## Protein abundance in untreated Mycobacterium tuberculosis H37Rv cultures (1 to 255 of 1020)

Whole-cell protein extracts were prepared from cultures of the laboratory reference strain Mycobacterium tuberculosis H37Rv grown without drug. These cultures are the untreated baseline of a study following the bacterium's response to rifampicin at its minimal inhibitory concentration. Rifampicin kills mycobacteria by binding the beta subunit of RNA polymerase (encoded by rpoB) and blocking transcription; mutations in rpoB underlie most clinical resistance.

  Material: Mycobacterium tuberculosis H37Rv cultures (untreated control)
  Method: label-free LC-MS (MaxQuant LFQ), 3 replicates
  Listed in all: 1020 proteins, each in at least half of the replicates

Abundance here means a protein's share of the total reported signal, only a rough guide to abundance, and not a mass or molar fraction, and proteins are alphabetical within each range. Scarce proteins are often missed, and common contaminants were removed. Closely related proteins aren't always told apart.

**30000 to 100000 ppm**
Chaperonin GroEL 2 (groEL2) [P9WPE7].

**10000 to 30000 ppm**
Meromycolate extension acyl carrier protein (acpM) [P9WQF3]; Chaperone protein DnaK (dnaK) [P9WMJ9]; Co-chaperonin GroES (groES) [P9WPE5]; Alpha-crystallin (hspX) [P9WMK1]; Putative L-lactate dehydrogenase (lldD) [P9WND5]; 5-methyltetrahydropteroyltriglutamate--homocysteine methyltransferase (metE) [P9WK07]; Elongation factor Tu (tuf) [P9WNN1].

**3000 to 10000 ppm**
Biotin-dependent acyl-coenzyme A carboxylase alpha3 subunit (accA3) [P96890]; Aconitate hydratase A (acn) [O53166]; Alcohol dehydrogenase B (adhB) [P9WQC7]; Adenosylhomocysteinase (ahcY) [P9WGV3]; ATP synthase subunit alpha (atpA) [P9WPU7]; ATP synthase subunit beta (atpD) [P9WPU5]; Bacterioferritin BfrB (bfrB) [P9WNE5]; ATP-dependent Clp protease ATP-binding subunit ClpC1 (clpC1) [P9WPC9]; Probable cold shock protein A (cspA) [P9WP75]; Putative thiosulfate sulfurtransferase (cysA1) [P9WHF9]; Putative acyl-[acyl-carrier-protein] desaturase DesA1 (desA1) [P9WNZ7]; Putative acyl-[acyl-carrier-protein] desaturase DesA2 (desA2) [P9WNZ5]; ESAT-6-like protein EsxB (esxB) [P9WNK5]; Electron transfer flavoprotein subunit alpha (etfA) [P9WNG9]; Electron transfer flavoprotein subunit beta (etfB) [P9WNG7]; 3-oxoacyl-[acyl-carrier-protein] reductase [NADH] (fabG4) [I6Y778]; Probable acetyl-CoA acyltransferase FadA2 (3-ketoacyl-CoA thiolase) (Beta-ketothiolase) (fadA2) [O86361]; Probable fatty oxidation protein FadB (fadB) [O53872]; Probable fatty-acid-CoA ligase FadD2 (Fatty-acid-CoA synthetase) (Fatty-acid-CoA synthase) (fadD2) [P95227]; Probable acyl-CoA ligase FadD31 (Acyl-CoA synthetase) (Acyl-CoA synthase) (fadD31) [I6Y7V6].
Long-chain-fatty-acid--AMP ligase FadD32 (fadD32) [O53580]; Probable fatty acid synthase Fas (Fatty acid synthetase) (fas) [P95029]; Elongation factor G (fusA) [P9WNM7]; Glyceraldehyde-3-phosphate dehydrogenase (gap) [P9WN83]; Malate synthase G (glcB) [P9WK17]; Glutamine synthetase (glnA1) [P9WN39]; Citrate synthase 1 (gltA2) [P9WPD5]; Chaperonin GroEL 1 (groEL1) [P9WPE9]; Heparin-binding hemagglutinin (hbhA) [P9WIP9]; DNA-binding protein HupB (hupB) [P9WMK7]; Ketol-acid reductoisomerase (NADP(+)) (ilvC) [P9WKJ7]; 3-oxoacyl-[acyl-carrier-protein] synthase 1 (kasA) [P9WQD9]; 3-oxoacyl-[acyl-carrier-protein] synthase 2 (kasB) [P9WQD7]; Catalase-peroxidase (katG) [P9WIE5]; Probable multifunctional mycocerosic acid synthase membrane-associated Mas (mas) [I6Y231]; Malate dehydrogenase (mdh) [P9WK13]; S-adenosylmethionine synthase (metK) [P9WGV1]; Integration host factor (mihF) [P71658]; Chaperone MoxR1 (moxR1) [Q79FN7]; Polyketide synthase Pks13 (pks13) [I6X8D2].
Polyribonucleotide nucleotidyltransferase (pnp) [P9WI57]; Peptidyl-prolyl cis-trans isomerase A (ppiA) [P9WHW3]; Phosphate-binding protein PstS 1 (pstS1) [P9WGU1]; Large ribosomal subunit protein bL12 (rplL) [P9WHE3]; DNA-directed RNA polymerase subunit alpha (rpoA) [P9WGZ1]; DNA-directed RNA polymerase subunit beta (rpoB) [P9WGY9]; DNA-directed RNA polymerase subunit beta' (rpoC) [P9WGY7]; Small ribosomal subunit protein bS1 (rpsA) [P9WH43]; Conserved protein (Rv0831c) [O53842]; Universal stress protein Rv1636 (Rv1636) [P9WFC9]; Alkyl hydroperoxide reductase Rv2159c (Rv2159c) [O06218]; Universal stress protein Rv2623 (Rv2623) [P9WFD7]; D-3-phosphoglycerate dehydrogenase (serA) [P9WNX3]; Superoxide dismutase [Fe] (sodB) [P9WGE7]; Succinate--CoA ligase [ADP-forming] subunit beta (sucC) [P9WGC5]; Cell wall synthesis protein Wag31 (wag31) [P9WMU1].

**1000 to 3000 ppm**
Biotin-dependent acetyl-/propionyl-coenzyme A carboxylase beta5 subunit (accD5) [P9WQH7]; Pyruvate dehydrogenase E1 component (aceE) [P9WIS9]; Putative NAD(P)H nitroreductase acg (acg) [P9WIZ9]; NADP-dependent alcohol dehydrogenase C (adhC) [P9WQC5]; Adenylate kinase (adk) [P9WKF5]; Adenosine kinase (adoK) [P9WID5]; Alanine--tRNA ligase (alaS) [P9WFW7]; Phospho-2-dehydro-3-deoxyheptonate aldolase AroG (aroG) [O53512]; ATP synthase subunit b-delta (atpFH) [P9WPV3]; ATP synthase gamma chain (atpG) [P9WPU9]; Bacterioferritin BfrA (bfr) [P9WPQ9]; Chaperone protein ClpB (clpB) [P9WPD1]; ATP-dependent Clp protease proteolytic subunit 1 (clpP1) [P9WPC5]; ATP-dependent Clp protease proteolytic subunit 2 (clpP2) [P9WPC3]; Cyclopropane mycolic acid synthase 2 (cmaA2) [P9WPB5]; CRP-like cAMP-activated global transcriptional regulator (crp) [P9WMH3]; Cytochrome c oxidase subunit 2 (ctaC) [P9WP69]; 2,3,4,5-tetrahydropyridine-2,6-dicarboxylate N-succinyltransferase (dapD) [P9WP21]; DNA-binding transcriptional activator DevR/DosR (devR) [P9WMF9].
Haloalkane dehalogenase 1 (dhmA1) [P9WMS3]; Dihydrolipoyllysine-residue acetyltransferase component of pyruvate dehydrogenase complex (dlaT) [P9WIS7]; Beta sliding clamp (dnaN) [P9WNU1]; ESX-1 secretion system protein EccA1 (eccA1) [P9WPH9]; ESX-3 secretion system protein EccA3 (eccA3) [P9WPI3]; ESX-3 secretion system protein EccC3 (eccC3) [P9WNA9]; Possible enoyl-CoA hydratase EchA21 (Enoyl hydrase) (Unsaturated acyl-CoA hydratase) (Crotonase) (echA21) [P75019]; Probable enoyl-CoA hydratase EchA3 (Enoyl hydrase) (Unsaturated acyl-CoA hydratase) (Crotonase) (echA3) [I6Y8B5]; Probable enoyl-CoA hydratase EchA6 (echA6) [P9WNP1]; Enolase (eno) [P9WNL1]; ESX-1 secretion-associated protein EspE (espE) [P9WJD3]; ESX-1 secretion-associated protein EspF (espF) [P9WJD1]; ESX-1 secretion-associated protein EspL (espL) [P9WJB9]; Nucleoid-associated protein EspR (espR) [P9WJB7]; 6 kDa early secretory antigenic target (esxA) [P9WNK7]; ESAT-6-like protein EsxL (esxL) [P9WNJ5]; Putative acyltransferase Rv0859 (fadA) [O53871]; Probable beta-ketoacyl CoA thiolase FadA3 (fadA3) [O53422]; Probable acetyl-CoA acetyltransferase (fadA4) [P9WG69].
3-hydroxybutyryl-CoA dehydrogenase (fadB2) [P9WNP7]; Long-chain-fatty-acid--CoA ligase FadD15 (fadD15) [O53521]; Putative fatty-acid--CoA ligase FadD21 (fadD21) [P9WQ49]; Long-chain-fatty-acid--AMP ligase FadD28 (fadD28) [P9WQ59]; Probable acyl-CoA dehydrogenase FadE10 (fadE10) [P9WQF7]; Probable acyl-CoA dehydrogenase FadE23 (fadE23) [P95186]; Probable acyl-CoA dehydrogenase FadE24 (fadE24) [P95187]; Probable acyl-CoA dehydrogenase FadE25 (fadE25) [P9WQG1]; Probable acyl-CoA dehydrogenase FadE4 (fadE4) [P96414]; Fructose-bisphosphate aldolase (fba) [P9WQA3]; FHA domain-containing protein FhaA (fhaA) [P71590]; Ribosome-recycling factor (frr) [P9WGY1]; Fumarate hydratase class II (fumC) [P9WN93]; Glycogen accumulation regulator GarA (garA) [P9WJA9]; NAD-specific glutamate dehydrogenase (gdh) [O53203]; Glycogen phosphorylase (glgP) [P9WMW1]; Glutamine synthetase (glnA2) [P9WN37]; Serine hydroxymethyltransferase 1 (glyA1) [P9WGI9]; Protein GrpE (grpE) [P9WMT5].
GMP reductase (guaB1) [P9WKI3]; DNA gyrase subunit A (gyrA) [P9WG47]; (3R)-hydroxyacyl-ACP dehydratase subunit HadB (hadB) [I6WYY7]; Hypoxic response protein 1 (hrp1) [P9WJA3]; 3-hydroxyacyl-thioester dehydratase Y (htdY) [I6YBZ8]; Chaperone protein HtpG (htpG) [P9WMJ7]; Isocitrate dehydrogenase [NADP] 2 (icd-2) [O53611]; Putative acetolactate synthase large subunit IlvX (ilvX) [O53554]; Translation initiation factor IF-2 (infB) [P9WKK1]; Enoyl-[acyl-carrier-protein] reductase [NADH] (inhA) [P9WGR1]; Isoniazid-induced protein IniB (iniB) [P9WJ97]; 4-hydroxy-3-methylbut-2-en-1-yl diphosphate synthase (flavodoxin) (ispG) [P9WKG3]; Multifunctional 2-oxoglutarate metabolism enzyme (kgd) [P9WIS5]; 2-oxoglutarate oxidoreductase subunit KorA (korA) [O53182]; Dihydrolipoyl dehydrogenase (lpdC) [P9WHH9]; Putative lipoprotein LpqE (lpqE) [P9WK63]; Lipoprotein LpqH (lpqH) [P9WK61]; Nucleoid-associated protein Lsr2 (lsr2) [P9WIP7]; 3-oxoacyl-[acyl-carrier-protein] reductase MabA (mabA) [P9WGT3].
Probable ribonucleotide transport ATP-binding protein mkl (mkl) [P9WQL5]; Cyclopropane mycolic acid synthase MmaA2 (mmaA2) [Q79FX6]; Methoxy mycolic acid synthase MmaA3 (mmaA3) [P0CH91]; Hydroxymycolate synthase MmaA4 (mmaA4) [Q79FX8]; Mycolipanoate synthase (msl3) [A0A089QRB9]; DNA-binding response regulator MtrA (mtrA) [P9WGM7]; Nicotinate-nucleotide pyrophosphorylase [carboxylating] (nadC) [P9WJJ7]; Ribonucleoside-diphosphate reductase subunit alpha (nrdE) [P9WH75]; Transcription termination/antitermination protein NusG (nusG) [P9WIU9]; Phosphoenolpyruvate carboxykinase [GTP] (pckG) [P9WIH3]; Probable cytosol aminopeptidase (pepA) [P9WHT3]; Probable aminopeptidase N PepN (Lysyl aminopeptidase) (LYS-AP) (Alanine aminopeptidase) (pepN) [L7N655]; Serine/threonine-protein kinase PknD (pknD) [P9WI79]; Phthioceranic/hydroxyphthioceranic acid synthase (pks2) [P9WQE9]; NAD(P) transhydrogenase subunit alpha part 1 (pntAa) [P96832]; PPE family protein PPE18 (PPE18) [L7N675]; Phenolphthiocerol/phthiocerol polyketide synthase subunit C (ppsC) [P96202]; Phenolphthiocerol/phthiocerol polyketide synthase subunit E (ppsE) [P9WQE1]; Ribose-phosphate pyrophosphokinase (prs) [P9WKE3].
PspA protein (pspA) [P9WHP5]; Pyruvate kinase (pyk) [P9WKE5]; Cytochrome bc1 complex Rieske iron-sulfur subunit (qcrA) [P9WH23]; Transcription termination factor Rho (rho) [P9WHF3]; Large ribosomal subunit protein uL1 (rplA) [P9WHC7]; Large ribosomal subunit protein uL2 (rplB) [P9WHA5]; Large ribosomal subunit protein uL3 (rplC) [P9WH87]; Large ribosomal subunit protein uL4 (rplD) [P9WH85]; Large ribosomal subunit protein uL5 (rplE) [P9WH83]; Large ribosomal subunit protein uL6 (rplF) [P9WH81]; Large ribosomal subunit protein bL9 (rplI) [P9WH79]; Large ribosomal subunit protein uL10 (rplJ) [P9WHE7]; Large ribosomal subunit protein uL11 (rplK) [P9WHE5]; Large ribosomal subunit protein uL13 (rplM) [P9WHE1]; Large ribosomal subunit protein uL16 (rplP) [P9WHD5]; Large ribosomal subunit protein bL17 (rplQ) [P9WHD3]; Large ribosomal subunit protein bL21 (rplU) [P9WHC3]; Large ribosomal subunit protein bL25 (rplY) [P9WHB5]; Small ribosomal subunit protein uS2 (rpsB) [P9WH39].
Small ribosomal subunit protein uS3 (rpsC) [P9WH37]; Small ribosomal subunit protein uS4 (rpsD) [P9WH35]; Small ribosomal subunit protein uS5 (rpsE) [P9WH33]; Small ribosomal subunit protein bS6 (rpsF) [P9WH31]; Small ribosomal subunit protein uS7 (rpsG) [P9WH29]; Small ribosomal subunit protein uS8 (rpsH) [P9WH27]; Small ribosomal subunit protein uS9 (rpsI) [P9WH25]; Small ribosomal subunit protein uS10 (rpsJ) [P9WH67]; Small ribosomal subunit protein uS13 (rpsM) [P9WH61]; Small ribosomal subunit protein bS16 (rpsP) [P9WH53]; Small ribosomal subunit protein uS17 (rpsQ) [P9WH51]; Aldehyde dehydrogenase (Rv0147) [P96824]; Putative short-chain type dehydrogenase/reductase Rv0148 (Rv0148) [P96825]; Probable succinate dehydrogenase [iron-sulfur subunit] (Succinic dehydrogenase) (Rv0248c) [O53670]; Conserved protein (Rv0580c) [O53777]; Conserved protein (Rv1211) [O05312]; Uncharacterized protein Rv1488 (Rv1488) [P9WPR9]; Uncharacterized oxidoreductase Rv1543 (Rv1543) [P9WGS1]; Uncharacterized protein Rv1738 (Rv1738) [P9WLS3].
L-gulono-1,4-lactone dehydrogenase (Rv1771) [P9WIT3]; Universal stress protein Rv1996 (Rv1996) [P9WLP1]; Universal stress protein Rv2005c (Rv2005c) [P9WLN1]; UPF0098 protein Rv2140c (Rv2140c) [P9WFN1]; Protein Rv2204c (Rv2204c) [P9WMN5]; Uncharacterized FAD-linked oxidoreductase Rv2280 (Rv2280) [P9WIT1]; Uncharacterized ABC transporter ATP-binding protein Rv2564 (Rv2564) [P9WQI5]; Trans-acting enoyl reductase (Rv2953) [P9WGV5]; Aldo-keto reductase Rv2971 (Rv2971) [P9WQA5]; Uncharacterized protein Rv3127 (Rv3127) [P9WL07]; Possible iron-regulated short-chain dehydrogenase/reductase (Rv3224) [O05842]; Conserved protein (Rv3269) [P96874]; Nucleoid-associated protein Rv3716c (Rv3716c) [P9WNR9]; Probable fatty acid methyltransferase Rv3720 (Rv3720) [O69687]; Protein translocase subunit SecA 2 (secA2) [P9WGP3]; Phosphoserine aminotransferase (serC) [P9WQ73]; Single-stranded DNA-binding protein (ssb) [P9WGD5]; Putative thiosulfate sulfurtransferase SseA (sseA) [P9WHF7]; Uncharacterized protein Rv3118 (sseC1/sseC2) [P0CG96].
Succinate--CoA ligase [ADP-forming] subunit alpha (sucD) [P9WGC7]; Transaldolase (tal) [P9WG33]; Conserved protein TB16.3 (TB16.3) [O53519]; Conserved protein TB18.5 (TB18.5) [L7N657]; Conserved protein TB9.4 (TB9.4) [Q6MWZ8]; Probable diacyglycerol O-acyltransferase tgs1 (tgs1) [P9WKC9]; Trigger factor (tig) [P9WG55]; Transketolase (tkt) [P9WG25]; DNA topoisomerase 1 (topA) [P9WG49]; Thiol peroxidase (tpx) [P9WG35]; Thioredoxin (trxA) [P9WG67]; Elongation factor Ts (tsf) [P9WNM1]; S-adenosylmethionine-dependent methyltransferase UmaA (umaA) [Q6MX39].

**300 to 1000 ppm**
Putative alcohol dehydrogenase D (adhD) [P9WQB9]; Probable enoyl-CoA hydratase EchA16 (Enoyl hydrase) (Unsaturated acyl-CoA hydratase) (Crotonase) (echA16) [I6YEH6]; ESX-5 secretion-associated protein EspG5 (espG5) [O53943]; ESX-1 secretion-associated protein EspH (espH) [O69732]; Energy-dependent translational throttle protein EttA (ettA) [P9WQK3]; Aminomethyltransferase (gcvT) [P9WN51]; DNA gyrase subunit B (gyrB) [P9WG45]; Homoserine dehydrogenase (hom) [P9WPX1]; 3-hydroxyacyl-thioester dehydratase X (htdX) [O53664]; Iron-dependent repressor IdeR (ideR) [P9WMH1]; Lipoarabinomannan carrier protein LprG (lprG) [P9WK45]; Heme oxygenase (mycobilin-producing) (mhuD) [P9WKH3]; Nucleoside diphosphate kinase (ndkA) [P9WJH7]; Transcriptional regulatory protein PdtaR (pdtaR) [P9WGM3]; Phosphoglycerate kinase (pgk) [P9WID1]; Large ribosomal subunit protein uL23 (rplW) [P9WHB9]; Large ribosomal subunit protein uL24 (rplX) [P9WHB7]; Small ribosomal subunit protein uS12 (rpsL) [P9WH63]; Uncharacterized protein Rv0569 (Rv0569) [P9WM83]; Probable short-chain type dehydrogenase/reductase (Rv1245c) [O50460]; Conserved protein (Rv1871c) [P95144]; S-adenosylmethionine-dependent methyltransferase Rv2258c (Rv2258c) [O53532]; Uncharacterized oxidoreductase Rv2298 (Rv2298) [P9WQA7]; Conserved protein (Rv3678c) [I6YGW9]; Calcium dodecin (secE2) [Q6MX43]; RNA polymerase sigma factor SigA (sigA) [P9WGI1].

The chaperonin GroEL2, elongation factor Tu, the small heat-shock protein HspX (alpha-crystallin), GroES and DnaK head the list. HspX is a member of the dormancy regulon and is usually prominent in older or oxygen-limited cultures. Enzymes of mycolic acid synthesis, including the acyl carrier protein AcpM, Pks13, FadD32, KasA, KasB and the desaturase DesA1, are also among the most abundant proteins, as is the RNA polymerase that rifampicin targets.